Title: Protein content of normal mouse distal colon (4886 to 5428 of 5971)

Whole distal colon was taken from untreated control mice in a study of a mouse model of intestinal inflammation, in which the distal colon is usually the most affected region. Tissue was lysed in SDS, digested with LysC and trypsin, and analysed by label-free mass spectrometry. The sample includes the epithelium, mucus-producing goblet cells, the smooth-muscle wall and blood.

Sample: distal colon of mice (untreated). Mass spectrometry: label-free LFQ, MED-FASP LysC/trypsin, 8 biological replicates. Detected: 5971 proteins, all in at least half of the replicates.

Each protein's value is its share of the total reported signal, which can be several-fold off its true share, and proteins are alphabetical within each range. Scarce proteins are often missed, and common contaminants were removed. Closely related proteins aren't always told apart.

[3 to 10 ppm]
symbol	description
1810065E05Rik	RIKEN cDNA 1810065E05 gene
2310061I04Rik	RIKEN cDNA 2310061I04 gene
2700097O09Rik	RIKEN cDNA 2700097O09 gene
5730455P16Rik	Protein Njmu-R1
A1cf	APOBEC1 complementation factor
Abca3	Phospholipid-transporting ATPase ABCA3
Abcc10	ATP-binding cassette sub-family C member 10
Abhd5	1-acylglycerol-3-phosphate O-acyltransferase ABHD5
Abo	Histo-blood group ABO system transferase
Acnat1	Acyl-coenzyme A amino acid N-acyltransferase 1
Adam17	Disintegrin and metalloproteinase domain-containing protein 17
Adam9	Disintegrin and metalloproteinase domain-containing protein 9
Aftph	Aftiphilin
Agpat2	1-acyl-sn-glycerol-3-phosphate acyltransferase beta
Aldh3b1	Aldehyde dehydrogenase family 3 member B1
Alg3	Dol-P-Man:Man(5)GlcNAc(2)-PP-Dol alpha-1,3-mannosyltransferase
Alg6	Dolichyl pyrophosphate Man9GlcNAc2 alpha-1,3-glucosyltransferase
Alkbh5	RNA demethylase ALKBH5
Alkbh7	Alpha-ketoglutarate-dependent dioxygenase alkB homolog 7, mitochondrial
Als2cl	ALS2 C-terminal-like protein
Ambra1	Activating molecule in BECN1-regulated autophagy protein 1
Amy2a5	Pancreatic alpha-amylase 2a5
Ankib1	Ankyrin repeat and IBR domain-containing protein 1
Anks1a	Ankyrin repeat and SAM domain-containing protein 1A
Antkmt	Adenine nucleotide translocase lysine N-methyltransferase
Ap4m1	AP-4 complex subunit mu-1
Apc	Adenomatous polyposis coli protein
Aplp2	Amyloid beta precursor like protein 2
Arhgap35	Rho GTPase-activating protein 35
Arhgap45	Rho GTPase-activating protein 45
Arhgef18	Rho guanine nucleotide exchange factor 18
Arih2	E3 ubiquitin-protein ligase ARIH2
Arl6ip6	ADP-ribosylation factor-like protein 6-interacting protein 6
Arvcf	Splicing regulator ARVCF
Ascc2	Activating signal cointegrator 1 complex subunit 2
Asf1a	Histone chaperone ASF1A
Ate1	Arginyl-tRNA--protein transferase 1
Atf7ip	Activating transcription factor 7-interacting protein 1
Atm	Serine-protein kinase ATM
Atpaf1	ATP synthase mitochondrial F1 complex assembly factor 1
Atxn3	Ataxin-3
Avil	Advillin
B3glct	Beta-1,3-glucosyltransferase
B4galt4	Beta-1,4-galactosyltransferase 4
BC016579	TPA-induced transmembrane protein homolog
Bckdhb	2-oxoisovalerate dehydrogenase subunit beta, mitochondrial
Bcl2	Apoptosis regulator Bcl-2
Bcl2l1	Bcl-2-like protein 1
Bfar	Bifunctional apoptosis regulator
Bicdl2	BICD family-like cargo adapter 2
Bin3	Bridging integrator 3
Bmp2k	BMP-2-inducible protein kinase
Bms1	BMS1 homolog, ribosome assembly protein (Yeast)
Bod1l	Biorientation of chromosomes in cell division protein 1-like 1
Bptf	Bromodomain PHD finger transcription factor
Brd3	Bromodomain-containing protein 3
Bst2	Bone marrow stromal antigen 2
Btnl1	Butyrophilin-like protein 1
Bud23	18S rRNA (guanine-N(7))-methyltransferase
Bysl	Bystin
C1qb	Complement C1q subcomponent subunit B
C8b	Complement component C8 beta chain
Ca12	Carbonic anhydrase 12
Ca8	Carbonic anhydrase-related protein
Cap2	Adenylyl cyclase-associated protein 2
Caskin2	Caskin-2
Ccdc134	Coiled-coil domain-containing protein 134
Ccdc168	Coiled-coil domain containing 168
Ccdc51	Mitochondrial potassium channel
Ccdc86	Coiled-coil domain-containing protein 86
Ccdc88b	Coiled-coil domain-containing protein 88B
Cd180	CD180 antigen
Cd2bp2	CD2 antigen cytoplasmic tail-binding protein 2
Cd36	Platelet glycoprotein 4
Cdc123	Translation initiation factor eIF2 assembly protein
Cdc42ep4	Cdc42 effector protein 4
Cdc42se2	CDC42 small effector protein 2
Cdk4	Cyclin-dependent kinase 4
Cebpz	CCAAT/enhancer-binding protein zeta
Celf2	CUGBP Elav-like family member 2
Cenpa	Histone H3-like centromeric protein A
Ces1	Liver carboxylesterase 1
Cetn2	Centrin-2
Chd7	Chromodomain-helicase-DNA-binding protein 7
Chek2	Serine/threonine-protein kinase Chk2
Chl1	Neural cell adhesion molecule L1-like protein
Cldn2	Claudin-2
Cldn8	Claudin-8
Clec10a	C-type lectin domain family 10 member A
Clec2d	C-type lectin domain family 2 member D
Cln6	Ceroid-lipofuscinosis, neuronal 6
Clptm1l	Lipid scramblase CLPTM1L
Cmtm6	CKLF-like MARVEL transmembrane domain-containing protein 6
Coa7	Cytochrome c oxidase assembly factor 7
Col3a1	Collagen alpha-1(III) chain
Commd7	COMM domain-containing protein 7
Commd8	COMM domain-containing protein 8
Cops7b	COP9 signalosome complex subunit 7b
Copz2	Coatomer subunit zeta-2
Coq7	NADPH-dependent 3-demethoxyubiquinone 3-hydroxylase, mitochondrial
Coq8a	Atypical kinase COQ8A, mitochondrial
Cox11	Cytochrome c oxidase assembly protein COX11, mitochondrial
Cox7a2l	Cytochrome c oxidase subunit 7A2-like, mitochondrial
Crlf3	Cytokine receptor-like factor 3
Crocc	Rootletin
Crtc3	CREB-regulated transcription coactivator 3
Cstf2t	Cleavage stimulation factor subunit 2 tau variant
Ctu2	Cytoplasmic tRNA 2-thiolation protein 2
Cwc27	Spliceosome-associated protein CWC27 homolog
Cwf19l1	CWF19-like protein 1
Cyfip2	Cytoplasmic FMR1-interacting protein 2
Cyp39a1	24-hydroxycholesterol 7-alpha-hydroxylase
Cyp4f13	Cytochrome P450 CYP4F13
Cyria	CYFIP-related Rac1 interactor A
Daglb	Diacylglycerol lipase-beta
Dapk2	Death-associated protein kinase 2
Daxx	Death domain-associated protein 6
Dcp1a	mRNA-decapping enzyme 1A
Ddhd2	Triacylglycerol hydrolase DDHD2
Degs2	Sphingolipid delta(4)-desaturase/C4-monooxygenase DES2
Dennd6a	Protein DENND6A
Derl2	Derlin-2
Dffa	DNA fragmentation factor subunit alpha
Dhrsx	Polyprenol dehydrogenase
Dhx8	ATP-dependent RNA helicase DHX8
Dicer1	Endoribonuclease Dicer
Dio1	Type I iodothyronine deiodinase
Dlgap4	Disks large-associated protein 4
Dmpk	Myotonin-protein kinase
Dnaaf5	Dynein axonemal assembly factor 5
Dnajb5	DnaJ homolog subfamily B member 5
Dnajc16	DnaJ homolog subfamily C member 16
Dnajc19	Mitochondrial import inner membrane translocase subunit TIM14
Dnm3	Dynamin-3
Dnmbp	Dynamin-binding protein
Dnmt3a	DNA (cytosine-5)-methyltransferase 3A
Dock11	Dedicator of cytokinesis 11
Dph1	2-(3-amino-3-carboxypropyl)histidine synthase subunit 1
Dpp8	Dipeptidyl peptidase 8
Dyrk1a	Dual specificity tyrosine-phosphorylation-regulated kinase 1A
Ear2	Eosinophil cationic protein 2
Eef1akmt4/Eef1akmt4-Ece2	EEF1A lysine methyltransferase 4
Eif2d	Eukaryotic translation initiation factor 2D
Eln	Elastin
Elovl5	Very long chain fatty acid elongase 5
Elp4	Elongator complex protein 4
Elp5	Elongator complex protein 5
Enah	Protein enabled homolog
Enpp5	Ectonucleotide pyrophosphatase/phosphodiesterase family member 5
Ep400	E1A-binding protein p400
Epb41l5	Band 4.1-like protein 5
Epg5	Ectopic P granules protein 5 homolog
Eri3	ERI1 exoribonuclease 3
Exoc3l2	Exocyst complex component 3-like 2
Exoc6	Exocyst complex component 6
Exog	Nuclease EXOG, mitochondrial
Fam50a	Protein FAM50A
Fam8a1	Family with sequence similarity 8, member A1
Fbxo21	F-box only protein 21
Fbxo4	F-box only protein 4
Fbxo7	F-box only protein 7
Fbxw11	F-box/WD repeat-containing protein 11
Fcgr2	Low affinity immunoglobulin gamma Fc region receptor II
Fchsd2	F-BAR and double SH3 domains protein 2
Fgl2	Fibroleukin
Fhip2b	FHF complex subunit HOOK-interacting protein 2B
Fmn1	Formin-1
Fmnl2	Formin-like protein 2
Fmo1	Flavin-containing monooxygenase 1
Fosl2	Fos-related antigen 2
Foxp4	Forkhead box protein P4
Fyco1	FYVE and coiled-coil domain-containing protein 1
Gab1	GRB2-associated-binding protein 1
Gal	Galanin peptides
Gap43	Neuromodulin
Gcnt1	Beta-1,3-galactosyl-O-glycosyl-glycoprotein beta-1,6-N-acetylglucosaminyltransferase
Gemin4	Gem (Nuclear organelle) associated protein 4
Ggps1	Geranylgeranyl pyrophosphate synthase
Gle1	mRNA export factor GLE1
Gnb4	Guanine nucleotide-binding protein subunit beta-4
Gnpat	Dihydroxyacetone phosphate acyltransferase
Gnptab	N-acetylglucosamine-1-phosphotransferase subunits alpha/beta
Gorab	RAB6-interacting golgin
Gtf3c4	General transcription factor 3C polypeptide 4
Gxylt1	Glucoside xylosyltransferase 1
H2-T23	H-2 class I histocompatibility antigen, D-37 alpha chain
H2-T3	H-2 class I histocompatibility antigen, TLA(B) alpha chain
H2aj	Histone H2A.J
Hells	Lymphocyte-specific helicase
Hemk2	Methyltransferase HEMK2
Herpud1	Homocysteine-responsive endoplasmic reticulum-resident ubiquitin-like domain member 1 protein
Hif1an	Hypoxia-inducible factor 1-alpha inhibitor
Higd2a	HIG1 domain family member 2A
Hikeshi	Protein Hikeshi
Hip1	Huntingtin-interacting protein 1
Hlcs	Biotin--protein ligase
Hltf	Helicase-like transcription factor
Hmcn2	Hemicentin-2
Hook3	Protein Hook homolog 3
Hpf1	Histone PARylation factor 1
Hps6	BLOC-2 complex member HPS6
Hras	GTPase HRas
Hscb	Iron-sulfur cluster co-chaperone protein HscB
Hspb8	Heat shock protein beta-8
Ifngr1	Interferon gamma receptor 1
Igfbp7	Insulin-like growth factor-binding protein 7
Ighv1-76	Immunoglobulin heavy variable 1-76
Igkv1-135	Immunoglobulin kappa variable 1-135
Igkv6-13	Immunoglobulin kappa variable 6-13
Igkv6-15	Immunoglobulin kappa variable 6-15
Igsf3	Immunoglobulin superfamily member 3
Ikbip	Inhibitor of nuclear factor kappa-B kinase-interacting protein
Il18	Interleukin-18
Inhca	Inhibitor of carbonic anhydrase
Inpp5k	Inositol polyphosphate 5-phosphatase K
Ipo8	Importin-8
Irf2bpl	Probable E3 ubiquitin-protein ligase IRF2BPL
Isoc2b	Isochorismatase domain-containing protein 2B
Itga4	Integrin alpha-4
Itga9	Integrin alpha-9
Itgax	Integrin alpha-X
Itgb5	Integrin beta-5
Itpkc	Inositol-trisphosphate 3-kinase C
Itsn2	Intersectin-2
Jak2	Tyrosine-protein kinase JAK2
Jchain	Immunoglobulin J chain
Jund	Transcription factor JunD
Kalrn	Kalirin
Kat7	Histone acetyltransferase KAT7
Kct2	Keratinocyte-associated transmembrane protein 2
Kctd10	BTB/POZ domain-containing adapter for CUL3-mediated RhoA degradation protein 3
Kctd14	Potassium channel tetramerisation domain containing 14
Kmt5c	Histone-lysine N-methyltransferase KMT5C
Larp1b	La ribonucleoprotein 1B
Letmd1	LETM1 domain-containing protein 1
Lgals12	Galectin-12
Lipt2	Octanoyl-[acyl-carrier-protein]:protein N-octanoyltransferase LIPT2, mitochondrial
Lmcd1	LIM and cysteine-rich domains protein 1
Loxl1	Lysyl oxidase homolog 1
Lpo	Lactoperoxidase
Lrrc57	Leucine-rich repeat-containing protein 57
Lrrc8c	Volume-regulated anion channel subunit LRRC8C
Lyve1	Lymphatic vessel endothelial hyaluronic acid receptor 1
Mab21l4	Protein mab-21-like 4
Mad1l1	Mitotic spindle assembly checkpoint protein MAD1
Malsu1	Mitochondrial assembly of ribosomal large subunit protein 1
Map1lc3a	Microtubule-associated protein 1 light chain 3 alpha
Map3k2	Mitogen-activated protein kinase kinase kinase 2
Map3k4	Mitogen-activated protein kinase kinase kinase 4
Map3k5	Mitogen-activated protein kinase kinase kinase 5
Mapre3	Microtubule-associated protein RP/EB family member 3
Marcksl1	MARCKS-related protein
Marveld2	MARVEL domain-containing protein 2
Max	Protein max
Mbd3	Methyl-CpG-binding domain protein 3
Mcc	Mutated in colorectal cancers
Mcl1	Induced myeloid leukemia cell differentiation protein Mcl-1 homolog
Mcm3ap	Germinal-center associated nuclear protein
Mdc1	Mediator of DNA damage checkpoint protein 1
Meak7	MTOR-associated protein MEAK7
Med1	Mediator of RNA polymerase II transcription subunit 1
Med12	Mediator of RNA polymerase II transcription subunit 12
Med17	Mediator of RNA polymerase II transcription subunit 17
Med24	Mediator of RNA polymerase II transcription subunit 24
Mfge8	Lactadherin
Mfsd4a	Major facilitator superfamily domain-containing protein 4A
Mgat4b	Alpha-1,3-mannosyl-glycoprotein 4-beta-N-acetylglucosaminyltransferase B
Mier1	Mesoderm induction early response protein 1
Mif4gd	MIF4G domain-containing protein
Mlst8	Target of rapamycin complex subunit LST8
Morf4l1	Mortality factor 4-like protein 1
Mpg	DNA-3-methyladenine glycosylase
Mrc2	C-type mannose receptor 2
Mrpl20	Large ribosomal subunit protein bL20m
Mrpl32	Large ribosomal subunit protein bL32m
Mrpl51	Large ribosomal subunit protein mL51
Mtmr3	Phosphatidylinositol-3,5-bisphosphate 3-phosphatase MTMR3
Mtmr6	Phosphatidylinositol-3,5-bisphosphate 3-phosphatase MTMR6
Mzt2	Mitotic-spindle organizing protein 2
Nadk	NAD kinase
Ncaph	Condensin complex subunit 2
Ncf1	Neutrophil cytosol factor 1
Ncf2	Neutrophil cytosol factor 2
Ndfip1	NEDD4 family-interacting protein 1
Nfia	Nuclear factor 1 A-type
Nifk	MKI67 FHA domain-interacting nucleolar phosphoprotein
Nip7	60S ribosome subunit biogenesis protein NIP7 homolog
Nle1	Notchless protein homolog 1
Nol4l	Nucleolar protein 4-like
Nol6	Nucleolar protein 6
Nol7	U3 small nucleolar RNA-associated protein NOL7
Nosip	Nitric oxide synthase-interacting protein
Nr2f2/Nr2f1	COUP transcription factor 2
Nsd3	Histone-lysine N-methyltransferase NSD3
Ntmt1	N-terminal Xaa-Pro-Lys N-methyltransferase 1
Nudt8	Mitochondrial coenzyme A diphosphatase NUDT8
Nudt9	ADP-ribose pyrophosphatase, mitochondrial
Nxn	Nucleoredoxin
Nxpe2	NXPE family member 2
Oard1	ADP-ribose glycohydrolase OARD1
Optn	Optineurin
Orc4	Origin recognition complex subunit 4
Osbpl10	Oxysterol-binding protein-related protein 10
Osbpl5	Oxysterol-binding protein-related protein 5
Otulin	Ubiquitin thioesterase otulin
Ovca2	Esterase OVCA2
Pak1ip1	p21-activated protein kinase-interacting protein 1
Pan2	PAN2-PAN3 deadenylation complex catalytic subunit Pan2
Pan3	PAN2-PAN3 deadenylation complex subunit Pan3
Pank2	Pantothenate kinase 2, mitochondrial
Pank3	Pantothenate kinase 3
Parm1	Prostate androgen-regulated mucin-like protein 1 homolog
Pars2	Probable proline--tRNA ligase, mitochondrial
Pbdc1	Protein PBDC1
Pbk	Lymphokine-activated killer T-cell-originated protein kinase
Pcbd2	Pterin-4-alpha-carbinolamine dehydratase 2
Pcif1	mRNA (2'-O-methyladenosine-N(6)-)-methyltransferase
Pcp4l1	Purkinje cell protein 4-like protein 1
Pctp	Phosphatidylcholine transfer protein
Pdcl	Phosducin-like protein
Pdss1	All trans-polyprenyl-diphosphate synthase PDSS1
Pdss2	All trans-polyprenyl-diphosphate synthase PDSS2
Pdzd2	PDZ domain-containing protein 2
Peak1	Inactive tyrosine-protein kinase PEAK1
Pex26	Peroxisome assembly protein 26
Pex7	Peroxisomal targeting signal 2 receptor
Pfn2	Profilin-2
Pgpep1	Pyroglutamyl-peptidase 1
Phax	Phosphorylated adapter RNA export protein
Phf24	PHD finger protein 24
Phf6	PHD finger protein 6
Phkb	Phosphorylase b kinase regulatory subunit beta
Pigg	Phosphatidylinositol glycan anchor biosynthesis, class G
Pik3c2b	Phosphatidylinositol-4-phosphate 3-kinase catalytic subunit type 2 beta
Plin4	Perilipin-4
Plpp3	Phospholipid phosphatase 3
Pno1	RNA-binding protein PNO1
Pnpla2	Patatin-like phospholipase domain-containing protein 2
Pnpla8	Calcium-independent phospholipase A2-gamma
Podn	Podocan
Poglut1	Protein O-glucosyltransferase 1
Polr2d	DNA-directed RNA polymerase II subunit RPB4
Polr2j	DNA-directed RNA polymerase II subunit RPB11
Polr3c	DNA-directed RNA polymerase III subunit RPC3
Pop7	Ribonuclease P protein subunit p20
Ppl	Periplakin
Ppp1r13l	RelA-associated inhibitor
Ppp1r14b	Protein phosphatase 1 regulatory subunit 14B
Pqbp1	Polyglutamine-binding protein 1
Prkag2	5'-AMP-activated protein kinase subunit gamma-2
Prkd2	Serine/threonine-protein kinase D2
Prkg1	cGMP-dependent protein kinase 1
Prr14	Proline-rich protein 14
Prxl2a	Peroxiredoxin-like 2A
Psd4	PH and SEC7 domain-containing protein 4
Ptdss1	Phosphatidylserine synthase 1
Pten	Phosphatidylinositol 3,4,5-trisphosphate 3-phosphatase and dual-specificity protein phosphatase PTEN
Ptpn2	Tyrosine-protein phosphatase non-receptor type 2
Ptpn3	Tyrosine-protein phosphatase non-receptor type 3
Ptrh1	Probable peptidyl-tRNA hydrolase
Pum3	Pumilio homolog 3
Pus1	Pseudouridylate synthase 1 homolog
Pus10	tRNA pseudouridine synthase Pus10
Pvr	Poliovirus receptor
Q9CRC3	UPF0235 protein C15orf40 homolog
Qki	KH domain-containing RNA-binding protein QKI
Rab13	Ras-related protein Rab-13
Rab17	Ras-related protein Rab-17
Rab22a	Ras-related protein Rab-22A
Rab43	Ras-related protein Rab-43
Ralgapa1	Ral GTPase-activating protein subunit alpha-1
Rap2a	Ras-related protein Rap-2a
Rapgefl1	Rap guanine nucleotide exchange factor-like 1
Rbm7	RNA-binding protein 7
Rbp4	Retinol-binding protein 4
Rbpms	RNA-binding protein with multiple splicing
Reep3	Receptor expression-enhancing protein 3
Reep4	Receptor expression-enhancing protein 4
Retreg1	Reticulophagy regulator 1
Rex1bd	Required for excision 1-B domain-containing protein
Rfc1	Replication factor C subunit 1
Rflnb	Refilin-B
Rhbdl2	Rhomboid-related protein 2
Rictor	Rapamycin-insensitive companion of mTOR
Ripor1	Rho family-interacting cell polarization regulator 1
Rnf123	E3 ubiquitin-protein ligase RNF123
Rnf14	E3 ubiquitin-protein ligase RNF14
Rnf170	E3 ubiquitin-protein ligase RNF170
Rnf181	E3 ubiquitin-protein ligase RNF181
Rnf186	E3 ubiquitin-protein ligase RNF186
Rnf214	RING finger protein 214
Rnf6	E3 ubiquitin-protein ligase RNF6
Rnft1	E3 ubiquitin-protein ligase RNFT1
Rngtt	mRNA-capping enzyme
Rpl7l1	Large ribosomal subunit protein uL30-like 1
Rprd1a	Regulation of nuclear pre-mRNA domain-containing protein 1A
Rps6kb2	Ribosomal protein S6 kinase beta-2
Rrp1	Ribosomal RNA processing protein 1 homolog A
Rrp7a	Ribosomal RNA-processing protein 7 homolog A
Rrs1	Ribosome biogenesis regulatory protein homolog
Rsf1	Remodeling and spacing factor 1
Rspry1	RING finger and SPRY domain-containing protein 1
Rtf1	RNA polymerase-associated protein RTF1 homolog
Rufy3	Protein RUFY3
Saa1	Serum amyloid A-1 protein
Samd4b	Protein Smaug homolog 2
Sarg	Specifically androgen-regulated gene protein
Sbspon	Somatomedin-B and thrombospondin type-1 domain-containing protein
Scaf8	SR-related and CTD-associated factor 8
Sec14l2	SEC14-like protein 2
Sec16b	Protein transport protein Sec16B
Sema4a	Semaphorin-4A
Senp3	Sentrin-specific protease 3
Serinc3	Serine incorporator 3
Sfr1	Swi5-dependent recombination DNA repair protein 1 homolog
Sgce	Epsilon-sarcoglycan
Sh3d21	SH3 domain-containing protein 21
Sh3kbp1	SH3 domain-containing kinase-binding protein 1
Shkbp1	SH3KBP1-binding protein 1
Sipa1	Signal-induced proliferation-associated protein 1
Sipa1l1	Signal-induced proliferation-associated 1-like protein 1
Slc13a2	Solute carrier family 13 member 2
Slc15a1	Solute carrier family 15 member 1
Slc25a40	Mitochondrial glutathione transporter SLC25A40
Slc27a2	Long-chain fatty acid transport protein 2
Slc35g1	Solute carrier family 35 member G1
Slc38a10	Solute carrier family 38 member 10
Slc39a5	Zinc transporter ZIP5
Slc40a1	Ferroportin
Slc66a3	Solute carrier family 66 member 3
Slc7a5	Large neutral amino acids transporter small subunit 1
Slc7a7	Y+L amino acid transporter 1
Slc9a2	Sodium/hydrogen exchanger 2
Slc9a3	Sodium/hydrogen exchanger 3
Smad3	Mothers against decapentaplegic homolog 3
Smg8	Nonsense-mediated mRNA decay factor SMG8
Smg9	Nonsense-mediated mRNA decay factor SMG9
Sp100	Nuclear autoantigen Sp-100
Spag7	Sperm-associated antigen 7
Sparc	SPARC
Specc1l	Cytospin-A
Spg21	Maspardin
Spryd7	SPRY domain-containing protein 7
Sra1	Steroid receptor RNA activator 1
Srcap	Snf2-related CREBBP activator protein
Srgap2	SLIT-ROBO Rho GTPase-activating protein 2
Stard3nl	STARD3 N-terminal-like protein
Stard7	StAR-related lipid transfer protein 7, mitochondrial
Stk16	Serine/threonine-protein kinase 16
Stxbp6	Syntaxin-binding protein 6
Styk1	Tyrosine-protein kinase STYK1
Suz12	Polycomb protein Suz12
Sytl2	Synaptotagmin-like protein 2
Szrd1	SUZ RNA-binding domain-containing
Taf4	TATA-box binding protein associated factor 4
Taok1	Serine/threonine-protein kinase TAO1
Tbc1d1	TBC1 domain family member 1
Tbc1d23	TBC1 domain family member 23
Tbc1d5	TBC1 domain family member 5
Tbcc	Tubulin-specific chaperone C
Tceal3	Transcription elongation factor A protein-like 3
Tcn2	Transcobalamin-2
Tdrd7	Tudor domain-containing protein 7
Terf2	Telomeric repeat-binding factor 2
Tff3	Trefoil factor 3
Tgfbr3	Transforming growth factor beta receptor type 3
Thada	tRNA (32-2'-O)-methyltransferase regulator THADA
Thbs1	Thrombospondin-1
Timm10	Mitochondrial import inner membrane translocase subunit Tim10
Timm10b	Mitochondrial import inner membrane translocase subunit Tim10 B
Timm17a	Mitochondrial import inner membrane translocase subunit Tim17-A
Tinag	Tubulointerstitial nephritis antigen-like
Tlcd3a	TLC domain-containing protein 3A
Tlr3	Toll-like receptor 3
Tmc4	Voltage-gated chloride channel TMC4
Tmem106b	Transmembrane protein 106B
Tmem120a	Transmembrane protein 120A
Tmem129	E3 ubiquitin-protein ligase TM129
Tmem143	Transmembrane protein 143
Tmem160	Transmembrane protein 160
Tmem177	Transmembrane protein 177
Tmem181a	Transmembrane protein 181A
Tmem260	Protein O-mannosyl-transferase TMEM260
Tmem263	Transmembrane protein 263
Tmem41a	Transmembrane protein 41A
Tmem41b	Transmembrane protein 41B
Tmem50b	Transmembrane protein 50B
Tmem59	Transmembrane protein 59
Toe1	Target of EGR1 protein 1
Tomm6	Mitochondrial import receptor subunit TOM6 homolog
Tor2a	Torsin-2A
Tor3a	Torsin-3A
Tpd52l1	Tumor protein D53
Tprkb	EKC/KEOPS complex subunit Tprkb
Traf6	TNF receptor-associated factor 6
Trafd1	TRAF-type zinc finger domain-containing protein 1
Trappc2l	Trafficking protein particle complex subunit 2-like protein
Trim26	Tripartite motif-containing protein 26
Trim33	E3 ubiquitin-protein ligase TRIM33
Trio	Triple functional domain protein
Trip13	Pachytene checkpoint protein 2 homolog
Trip6	Thyroid receptor-interacting protein 6
Trmt10c	tRNA methyltransferase 10 homolog C
Tsc22d1	TSC22 domain family protein 1
Tubb4a	Tubulin beta-4A chain
Tut1	Speckle targeted PIP5K1A-regulated poly(A) polymerase
Txndc11	Thioredoxin domain-containing protein 11
Txndc9	Thioredoxin domain-containing protein 9
Tysnd1	Peroxisomal leader peptide-processing protease
Ubl3	Ubiquitin-like protein 3
Ubp1	Upstream-binding protein 1
Ubr1	E3 ubiquitin-protein ligase UBR1
Unc13d	Protein unc-13 homolog D
Urb1	Nucleolar pre-ribosomal-associated protein 1
Usp48	Ubiquitin carboxyl-terminal hydrolase 48
Utp14a	U3 small nucleolar RNA-associated protein 14 homolog A
Utp15	U3 small nucleolar RNA-associated protein 15 homolog
Vamp4	Vesicle-associated membrane protein 4
Vat1l	Synaptic vesicle membrane protein VAT-1 homolog-like
Vcf1	VCP nuclear cofactor family member 1
Vps11	Vacuolar protein sorting-associated protein 11 homolog
Vps13b	Intermembrane lipid transfer protein VPS13B
Vps4a	Vacuolar protein sorting-associated protein 4A
Vsig1	V-set and immunoglobulin domain-containing protein 1
Vtn	Vitronectin
Wdr7	WD repeat-containing protein 7
Wfs1	Wolframin
Wiz	Protein Wiz
Xpnpep3	Xaa-Pro aminopeptidase 3
Xpo6	Exportin-6
Xrcc1	DNA repair protein XRCC1
Xylb	Xylulose kinase
Yif1b	Protein YIF1B
Zc3h14	Zinc finger CCCH domain-containing protein 14
Zdhhc3	Palmitoyltransferase ZDHHC3
Zfand2b	AN1-type zinc finger protein 2B
Zfand6	AN1-type zinc finger protein 6
Zfp334	Zinc finger protein 334
Zmat2	Zinc finger matrin-type protein 2
Znf512	Zinc finger protein 512
Znf592	Zinc finger protein 592
Znf830	Zinc finger protein 830
Znrf2	E3 ubiquitin-protein ligase ZNRF2